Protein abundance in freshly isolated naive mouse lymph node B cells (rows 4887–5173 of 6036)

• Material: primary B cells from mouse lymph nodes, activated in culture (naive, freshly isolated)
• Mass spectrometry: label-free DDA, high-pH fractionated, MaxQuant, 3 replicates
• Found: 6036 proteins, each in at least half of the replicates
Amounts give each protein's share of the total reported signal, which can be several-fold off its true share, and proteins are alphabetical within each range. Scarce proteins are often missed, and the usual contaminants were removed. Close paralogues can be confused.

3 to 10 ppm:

| gene name | protein name |
| --- | --- |
| Abcg1 | ATP-binding cassette sub-family G member 1 |
| Caap1 | Caspase activity and apoptosis inhibitor 1 |
| Capn7 | Calpain-7 |
| Mgst1 | Microsomal glutathione S-transferase 1 |
| Mkrn2 | E3 ubiquitin-protein ligase makorin-2 |
| Msto1 | Protein misato homolog 1 |
| Pex16 | Peroxisomal membrane protein PEX16 |
| Stx16 | Syntaxin-16 |
| Tada3 | Transcriptional adapter 3 |
| Wdr47 | WD repeat-containing protein 47 |

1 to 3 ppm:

| gene | protein name |
| --- | --- |
| Adap1 | ArfGAP with dual PH domains 1 |
| Adat1 | tRNA-specific adenosine deaminase 1 |
| Adck1 | AarF domain-containing protein kinase 1 |
| Afg3l1 | Mitochondrial inner membrane m-AAA protease component AFG3L1 |
| Agpat2 | 1-acyl-sn-glycerol-3-phosphate acyltransferase beta |
| Ankrd17 | Ankyrin repeat domain-containing protein 17 |
| Antxr2 | Anthrax toxin receptor 2 |
| Ap3m2 | AP-3 complex subunit mu-2 |
| Ap5m1 | AP-5 complex subunit mu-1 |
| Aplf | Aprataxin and PNK-like factor |
| Arhgap18 | Rho GTPase-activating protein 18 |
| Arhgef11 | Rho guanine nucleotide exchange factor 11 |
| Arid3a | AT-rich interactive domain-containing protein 3A |
| Arid3b | AT-rich interactive domain-containing protein 3B |
| Armh3 | Armadillo-like helical domain-containing protein 3 |
| Atg12 | Ubiquitin-like protein ATG12 |
| Atxn2 | Ataxin-2 |
| B3GNT2 | N-acetyllactosaminide beta-1,3-N-acetylglucosaminyltransferase 2 |
| B4galt5 | Beta-1,4-galactosyltransferase 5 |
| Baiap2 | BAR/IMD domain-containing adapter protein 2 |
| Bckdhb | 2-oxoisovalerate dehydrogenase subunit beta, mitochondrial |
| Bcl9l | B-cell CLL/lymphoma 9-like protein |
| Bcor | BCL-6 corepressor |
| Bet1 | BET1 homolog |
| Bicd2 | Protein bicaudal D homolog 2 |
| Bloc1s3 | Biogenesis of lysosome-related organelles complex 1 subunit 3 |
| Bltp2 | Bridge-like lipid transfer protein family member 2 |
| Bnip2 | BCL2/adenovirus E1B 19 kDa protein-interacting protein 2 |
| Bpgm | Bisphosphoglycerate mutase |
| C1galt1c1 | C1GALT1-specific chaperone 1 |
| C2cd2l | Phospholipid transfer protein C2CD2L |
| Camkk2 | Calcium/calmodulin-dependent protein kinase kinase 2 |
| Casp9 | Caspase-9 |
| Cc2d1a | Coiled-coil and C2 domain-containing protein 1A |
| Ccdc117 | Coiled-coil domain-containing protein 117 |
| Ccdc174 | Coiled-coil domain-containing protein 174 |
| Ccdc69 | Coiled-coil domain-containing protein 69 |
| Ccdc71 | Coiled-coil domain-containing protein 71 |
| Ccdc71l | Coiled-coil domain containing 71 like |
| Ccdc88b | Coiled-coil domain-containing protein 88B |
| Ccdc97 | Coiled-coil domain-containing protein 97 |
| Cd1d1/Cd1d2 | Antigen-presenting glycoprotein CD1d1 |
| Cdc123 | Translation initiation factor eIF2 assembly protein |
| Cdc27 | Cell division cycle protein 27 homolog |
| Cep63 | Centrosomal protein of 63 kDa |
| Cep95 | Centrosomal protein of 95 kDa |
| Chchd6 | MICOS complex subunit Mic25 |
| Chek2 | Serine/threonine-protein kinase Chk2 |
| Chmp7 | Charged multivesicular body protein 7 |
| Cib1 | Calcium and integrin-binding protein 1 |
| Clk1 | Dual specificity protein kinase CLK1 |
| Clpb | Mitochondrial disaggregase |
| Cnst | Consortin |
| Commd6 | COMM domain-containing protein 6 |
| Cox7a2l | Cytochrome c oxidase subunit 7A2-like, mitochondrial |
| Crtc1 | CREB-regulated transcription coactivator 1 |
| Ctdnep1 | CTD nuclear envelope phosphatase 1 |
| Cxcr5 | C-X-C chemokine receptor type 5 |
| Cyb561a3 | Lysosomal membrane ascorbate-dependent ferrireductase CYB561A3 |
| Ddb2 | DNA damage-binding protein 2 |
| Dgkd | Diacylglycerol kinase delta |
| Dhdh | Trans-1,2-dihydrobenzene-1,2-diol dehydrogenase |
| Dhps | Deoxyhypusine synthase |
| Dhx40 | Probable ATP-dependent RNA helicase DHX40 |
| Dnajb12 | DnaJ homolog subfamily B member 12 |
| Dph5 | Diphthine methyl ester synthase |
| Dtd2 | D-aminoacyl-tRNA deacylase 2 |
| Dus2 | tRNA-dihydrouridine(20) synthase [NAD(P)+]-like |
| Dusp12 | Dual specificity protein phosphatase 12 |
| Dvl2 | Segment polarity protein dishevelled homolog DVL-2 |
| E2f4 | Transcription factor E2F4 |
| Eef1akmt1 | EEF1A lysine methyltransferase 1 |
| Ell3 | RNA polymerase II elongation factor ELL3 |
| Emc10 | ER membrane protein complex subunit 10 |
| Emc6 | ER membrane protein complex subunit 6 |
| Endod1 | Endonuclease domain-containing 1 protein |
| Enpp1 | Ectonucleotide pyrophosphatase/phosphodiesterase family member 1 |
| Erc1 | ELKS/Rab6-interacting/CAST family member 1 |
| Erlec1 | Endoplasmic reticulum lectin 1 |
| Exo1 | Exonuclease 1 |
| Fam151b | Protein FAM151B |
| Fam193a | Protein FAM193A |
| Fam76a | Protein FAM76A |
| Fam91a1 | Protein FAM91A1 |
| Fdx1 | Adrenodoxin, mitochondrial |
| Fdx2 | Ferredoxin-2, mitochondrial |
| Fhit | Bis(5'-adenosyl)-triphosphatase |
| Fntb | Protein farnesyltransferase subunit beta |
| Galnt2 | Polypeptide N-acetylgalactosaminyltransferase 2 |
| Gde1 | Glycerophosphodiester phosphodiesterase 1 |
| Gem | GTP-binding protein GEM |
| Gipc1 | PDZ domain-containing protein GIPC1 |
| Gpatch4 | G patch domain-containing protein 4 |
| Gpbp1 | Vasculin |
| Gramd4 | GRAM domain-containing protein 4 |
| Hip1 | Huntingtin-interacting protein 1 |
| Hirip3 | HIRA-interacting protein 3 |
| Hmces | Abasic site processing protein HMCES |
| Hmgxb3 | HMG box domain containing 3 |
| Hmgxb4 | High mobility group protein 2-like 1 |
| Hsd11b1 | 11-beta-hydroxysteroid dehydrogenase 1 |
| Icmt | Protein-S-isoprenylcysteine O-methyltransferase |
| Ifrd2 | Interferon-related developmental regulator 2 |
| Igkv5-48 | Immunoglobulin kappa variable 5-48 |
| Il2rg | Cytokine receptor common subunit gamma |
| Il4r | Interleukin-4 receptor subunit alpha |
| Impa2 | Inositol monophosphatase 2 |
| Ing3 | Inhibitor of growth protein 3 |
| Ino80b | INO80 complex subunit B |
| Inpp5k | Inositol polyphosphate 5-phosphatase K |
| Kat2a | Histone acetyltransferase KAT2A |
| Kbtbd4 | Kelch repeat and BTB domain-containing protein 4 |
| Kctd10 | BTB/POZ domain-containing adapter for CUL3-mediated RhoA degradation protein 3 |
| Kdm3a | Lysine-specific demethylase 3A |
| Kidins220 | Kinase D-interacting substrate of 220 kDa |
| Kif3b | Kinesin-like protein KIF3B |
| Kifc1 | Kinesin-like protein KIFC1 |
| Klhdc4 | Kelch domain-containing protein 4 |
| Kpna2 | Importin subunit alpha-1 |
| Kxd1 | KxDL motif-containing protein 1 |
| Lat2 | Linker for activation of T-cells family member 2 |
| Lin54 | Protein lin-54 homolog |
| Lpgat1 | Acyl-CoA:lysophosphatidylglycerol acyltransferase 1 |
| Lrif1 | Ligand-dependent nuclear receptor-interacting factor 1 |
| Lsm1 | U6 snRNA-associated Sm-like protein LSm1 |
| Lsm7 | U6 snRNA-associated Sm-like protein LSm7 |
| Lss | Lanosterol synthase |
| Lyst | Lysosomal-trafficking regulator |
| Lyz1 | Lysozyme C-1 |
| Map2k5 | Dual specificity mitogen-activated protein kinase kinase 5 |
| Map3k2 | Mitogen-activated protein kinase kinase kinase 2 |
| Mapkapk3 | MAP kinase-activated protein kinase 3 |
| Mcee | Methylmalonyl-CoA epimerase, mitochondrial |
| Med30 | Mediator of RNA polymerase II transcription subunit 30 |
| Med8 | Mediator of RNA polymerase II transcription subunit 8 |
| Mettl23 | Histone-arginine methyltransferase METTL23 |
| Micu2 | Calcium uptake protein 2, mitochondrial |
| Mindy1 | Ubiquitin carboxyl-terminal hydrolase MINDY-1 |
| Mplkip | M-phase-specific PLK1-interacting protein |
| Mprip | Myosin phosphatase Rho-interacting protein |
| Mrgbp | MRG/MORF4L-binding protein |
| Mrpl34 | Large ribosomal subunit protein bL34m |
| Mrpl44 | Large ribosomal subunit protein mL44 |
| Mrps14 | Small ribosomal subunit protein uS14m |
| Msl2 | E3 ubiquitin-protein ligase MSL2 |
| Msmo1 | Methylsterol monooxygenase 1 |
| Mtco1 | Cytochrome c oxidase subunit 1 |
| Mthfsd | Methenyltetrahydrofolate synthase domain-containing protein |
| Mysm1 | Deubiquitinase MYSM1 |
| Mzt2 | Mitotic-spindle organizing protein 2 |
| Nabp1 | SOSS complex subunit B2 |
| Nccrp1 | F-box only protein 50 |
| Nepro | Nucleolus and neural progenitor protein |
| Nfic | Nuclear factor 1 C-type |
| Nfx1 | Transcriptional repressor NF-X1 |
| Nmt2 | Glycylpeptide N-tetradecanoyltransferase 2 |
| Nopchap1 | NOP protein chaperone 1 |
| Nubpl | Iron-sulfur cluster transfer protein NUBPL |
| Ogfod1 | Prolyl 3-hydroxylase OGFOD1 |
| Otud6b | Deubiquitinase OTUD6B |
| Oxa1l | Mitochondrial inner membrane protein OXA1L |
| P01660 | Ig kappa chain V-III region PC 3741/TEPC 111 |
| P01750 | Ig heavy chain V region 102 |
| P01819 | Ig heavy chain V region MOPC 141 |
| Pacs2 | Phosphofurin acidic cluster sorting protein 2 |
| Pagr1a | PAXIP1-associated glutamate-rich protein 1A |
| Pbxip1 | Pre-B-cell leukemia transcription factor-interacting protein 1 |
| Pc | Pyruvate carboxylase, mitochondrial |
| Pcmtd1 | Protein-L-isoaspartate O-methyltransferase domain-containing protein 1 |
| Pecr | Peroxisomal trans-2-enoyl-CoA reductase |
| Pex3 | Peroxisomal biogenesis factor 3 |
| Phaf1 | Phagosome assembly factor 1 |
| Pinx1 | PIN2/TERF1-interacting telomerase inhibitor 1 |
| Plaat3 | Phospholipase A and acyltransferase 3 |
| Plbd2 | Putative phospholipase B-like 2 |
| Plcb3 | 1-phosphatidylinositol 4,5-bisphosphate phosphodiesterase beta-3 |
| Plcg1 | 1-phosphatidylinositol 4,5-bisphosphate phosphodiesterase gamma-1 |
| Plch1 | 1-phosphatidylinositol 4,5-bisphosphate phosphodiesterase eta-1 |
| Pld3 | 5'-3' exonuclease PLD3 |
| Plekhf1 | Pleckstrin homology domain-containing family F member 1 |
| Plpp6 | Polyisoprenoid diphosphate/phosphate phosphohydrolase PLPP6 |
| Pola1 | DNA polymerase alpha catalytic subunit |
| Polr3d | DNA-directed RNA polymerase III subunit RPC4 |
| Ppm1m | Protein phosphatase 1M |
| Ppp2r3c | Serine/threonine-protein phosphatase 2A regulatory subunit B'' subunit gamma |
| Prim2 | DNA primase large subunit |
| Prkca | Protein kinase C alpha type |
| Prkd3 | Serine/threonine-protein kinase D3 |
| Ptdss2 | Phosphatidylserine synthase 2 |
| Ptrhd1 | Putative peptidyl-tRNA hydrolase PTRHD1 |
| Pygo2 | Pygopus 2 |
| Pzp | Pregnancy zone protein |
| Q149G0 | UPF0561 protein C2orf68 homolog |
| Q8WUR0 | Protein C19orf12 homolog |
| Q9CRW3 | UPF0538 protein C2orf76 homolog |
| Rabggtb | Geranylgeranyl transferase type-2 subunit beta |
| Ralbp1 | RalA-binding protein 1 |
| Rb1cc1 | RB1-inducible coiled-coil protein 1 |
| Rbks | Ribokinase |
| Retreg1 | Reticulophagy regulator 1 |
| Rhbdf2 | Inactive rhomboid protein 2 |
| Rint1 | RAD50-interacting protein 1 |
| Riok2 | Serine/threonine-protein kinase RIO2 |
| Rmnd1 | Required for meiotic nuclear division protein 1 homolog |
| Rnf121 | E3 ubiquitin ligase Rnf121 |
| Rnf14 | E3 ubiquitin-protein ligase RNF14 |
| Rnf220 | E3 ubiquitin-protein ligase Rnf220 |
| Rpp14 | Ribonuclease P protein subunit p14 |
| Rpusd4 | Pseudouridylate synthase RPUSD4, mitochondrial |
| Rrad | GTP-binding protein RAD |
| Rsl24d1 | Probable ribosome biogenesis protein RLP24 |
| S100a10 | Protein S100-A10 |
| Samsn1 | SAM domain-containing protein SAMSN-1 |
| Sergef | Secretion-regulating guanine nucleotide exchange factor |
| Sesn3 | Sestrin-3 |
| Shkbp1 | SH3KBP1-binding protein 1 |
| Slc25a15 | Mitochondrial ornithine transporter 1 |
| Slc29a3 | Equilibrative nucleoside transporter 3 |
| Slc2a1 | Solute carrier family 2, facilitated glucose transporter member 1 |
| Slc30a5 | Proton-coupled zinc antiporter SLC30A5 |
| Slc4a2 | Anion exchange protein 2 |
| Slc4a7 | Sodium bicarbonate cotransporter 3 |
| Slc7a1 | High affinity cationic amino acid transporter 1 |
| Slc7a5 | Large neutral amino acids transporter small subunit 1 |
| Snn | Stannin |
| Sppl2a | Signal peptide peptidase-like 2A |
| Spryd3 | SPRY domain containing 3 |
| Spryd7 | SPRY domain-containing protein 7 |
| Spty2d1 | Protein SPT2 homolog |
| Srpk2 | SRSF protein kinase 2 |
| Stau1 | Double-stranded RNA-binding protein Staufen homolog 1 |
| Stim2 | Stromal interaction molecule 2 |
| Stk11 | Serine/threonine-protein kinase STK11 |
| Stx17 | Syntaxin-17 |
| Taf12 | Transcription initiation factor TFIID subunit 12 |
| Taf9b | Transcription initiation factor TFIID subunit 9B |
| Tatdn1 | Deoxyribonuclease TATDN1 |
| Tbc1d14 | TBC1 domain family member 14 |
| Tgfbrap1 | Transforming growth factor-beta receptor-associated protein 1 |
| Tgoln1 | Trans-Golgi network integral membrane protein 1 |
| Thada | tRNA (32-2'-O)-methyltransferase regulator THADA |
| Thap1 | THAP domain-containing protein 1 |
| Tigar | Fructose-2,6-bisphosphatase TIGAR |
| Tigd2 | Tigger transposable element-derived protein 2 |
| Timmdc1 | Complex I assembly factor TIMMDC1, mitochondrial |
| Tmc6 | Transmembrane channel-like protein 6 |
| Tmco6 | Transmembrane and coiled-coil domain-containing protein 6 |
| Tmem126a | Transmembrane protein 126A |
| Tmem131l | Transmembrane protein 131-like |
| Tmem134 | Transmembrane protein 134 |
| Tmem165 | Putative divalent cation/proton antiporter TMEM165 |
| Tmem179b | Transmembrane protein 179B |
| Tmem41b | Transmembrane protein 41B |
| Tmub1 | Transmembrane and ubiquitin-like domain-containing protein 1 |
| Tor2a | Torsin-2A |
| Trafd1 | TRAF-type zinc finger domain-containing protein 1 |
| Trim26 | Tripartite motif-containing protein 26 |
| Trim35 | E3 ubiquitin-protein ligase TRIM35 |
| Trim8 | E3 ubiquitin-protein ligase TRIM8 |
| Trip4 | Activating signal cointegrator 1 |
| Tsen2 | tRNA-splicing endonuclease subunit Sen2 |
| Txndc9 | Thioredoxin domain-containing protein 9 |
| Tyk2 | Non-receptor tyrosine-protein kinase TYK2 |
| U2af1l4 | Splicing factor U2AF 26 kDa subunit |
| Ube2b | Ubiquitin-conjugating enzyme E2 B |
| Ubl3 | Ubiquitin-like protein 3 |
| Ugcg | Ceramide glucosyltransferase |
| Usp38 | Ubiquitin carboxyl-terminal hydrolase 38 |
| Vti1a | Vesicle transport through interaction with t-SNAREs homolog 1A |
| Wdr24 | GATOR2 complex protein WDR24 |
| Wrap53 | Telomerase Cajal body protein 1 |
| Xpa | DNA repair protein complementing XP-A cells homolog |
| Xrcc4 | DNA repair protein XRCC4 |
| Zbtb21 | Zinc finger and BTB domain containing 21 |
| Zdhhc13 | Palmitoyltransferase ZDHHC13 |
| Znf276 | Zinc finger protein 276 |
| Znf48 | Zinc finger protein 48 |